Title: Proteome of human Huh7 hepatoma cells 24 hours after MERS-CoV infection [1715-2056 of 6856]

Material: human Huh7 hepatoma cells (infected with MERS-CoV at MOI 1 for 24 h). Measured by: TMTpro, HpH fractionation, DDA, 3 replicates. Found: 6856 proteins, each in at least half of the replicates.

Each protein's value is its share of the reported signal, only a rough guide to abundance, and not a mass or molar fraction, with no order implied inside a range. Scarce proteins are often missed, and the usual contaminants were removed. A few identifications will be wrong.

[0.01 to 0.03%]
AAAS; AATF; ABCB10; ABCF3; ACBD3; ACP2; ACY1; ADD3; ADRM1; AFG2A; AGFG1; AGFG2.
AKT2; ALG1; AMPD2; ANO6; ANXA3; AP3M1; AP3S1; ARF4; ARFIP1; ARG1; ARHGAP1; ARHGAP35.
ARL8B; ARMC6; ARMT1; ARPC1A; ARPC3; ARPC5; ARSL; AS3MT; ASGR1; ASH2L; ASS1; ATP2B2.
ATP2C1; BAG3; BPNT1; BRD3; BTF3; BYSL; BZW2; CADM4; CAPG; CAPN7; CARHSP1; CAST.
CBR1; CCDC124; CCDC134; CD2AP; CDC27; CDC42; CDK2; CELF1; CES1; CHD1L; CHD2; CHMP2B.
CHORDC1; CHUK; CISD2; CLPB; CLPTM1L; CNDP2; CNOT3; COG1; COG3; COIL; COPZ1; CPSF2.
CRKL; CTPS2; CTR9; CUL4A; DDI2; DDX19A; DECR2; DHFR; DHODH; DHX16; DMAP1; DNAJC2.
DNAJC9; DOCK4; DUT; EARS2; EIF2AK2; EIF2B4; ENO3; EPHX2; EPS8; EPS8L3; ERAL1; ERC1.
ERGIC3; EXOC2; EXOC4; EXOSC8; FARSA; FERMT2; FKBP9; FNDC3A; FOXK2; FSAF1; FTL; FUNDC2.
GAA; GCDH; GCLM; GEMIN4; GIGYF2; GLO1; GMDS; GNPAT; GOPC; GORASP2; GSTM3; GTF2F2.
GTF3C4; GTPBP1; H1-3; H1-4; HEXA; HINT2; HIP1R; HMGB3; HSDL1; HSPA14; ILK; IMPDH1.
IPO4; IREB2; ISCU; ITSN1; KIF14; KIF23; KNOP1; KPNA1; LACTB; LARP4; LIG1; MAD2L1.
MAN2B1; MAP2K1; MRPL13; MRPL16; MRPL19; MRPL3; MRPL39; MRPL40; MRPL9; MRPS16; MRPS35; MSMO1.
MTX2; MVD; MYO9B; NAP1L4; NAPA; NCBP1; NCOA5; NDUFB6; NDUFS6; NELFA; NELFE; NEMF.
NFKB1; NGDN; NIBAN2; NIP7; NPTN; NSD3; NT5C3A; NXF1; OCIAD1; ODR4; OGFR; OXA1L.
PABPN1; PAFAH1B3; PAK1IP1; PAK4; PAM16; PAPOLA; PARN; PCM1; PDCD5; PDK3; PDLIM7; PDPR.
PGP; PGRMC2; PICALM; PKN2; PLBD2; PNPO; POFUT1; POGLUT2; POGLUT3; POLR1C; POLR3A; POLRMT.
PPAT; PPP1R7; PPP6C; PPP6R3; PRKACA; PRKAR1A; PRKRA; PSMB2; PSMB4; PSMD4; PSME3; PTBP2.
PURA; RAB43; RAB5IF; RAD21; RALB; RBBP4; RBBP6; RBBP7; RBM22; RBM6; RBM8A; RFC3.
RFC5; RHPN2; RIDA; RMDN3; RNF213; RO60; RPL36A; RPL37; RPL37A; RPRD2; RPS27; RRP8.
RSF1; S100A11; SARS1; SCO2; SCRN1; SDF2; SEC11A; SEC23B; SELENBP1; SF1; SLC12A7; SLC16A1.
SLC4A2; SMS; SNX27; SNX3; SPAG5; SPCS3; SPTBN2; SQOR; SRI; SRPK1; SSR1; STAG2.
STX18; STX5; SUGP1; SURF4; SURF6; SYNJ2BP; TBC1D15; TBC1D5; TCEA1; TFG; THOC3; THOC7.
THOP1; TIAL1; TM9SF2; TMCO1; TMED4; TMEM30A; TMEM33; TMF1; TNS3; TOLLIP; TOR1AIP2; TRA2A.
TRIP10; TRIR; TRMT6; TTLL12; TUBB4B; TUBG1; TYW1; UBXN1; UNC45A; URB1; USP36; UTP3.
UTP6; VPS26A; VPS45; WARS1; WDHD1; WDR18; WDR46; WDR5; WDR55; WDR75; WIZ; ZC3H15.
ZCCHC3; ZDHHC5; ZMYM3; ZMYND8; ZW10.

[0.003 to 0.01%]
ALCAM; ARFGAP2; ARHGEF1; BLTP3B; BPTF; CD46; COPS3; CPSF7; EIF2B5; EXOC7; GRWD1; KIAA0319L; NARS2; NAXE; NMT1; NSD2; NVL; OSBPL9; PPM1H; SAR1A; SH3BP1; SMPDL3B.
SPR; TXLNG; XPC.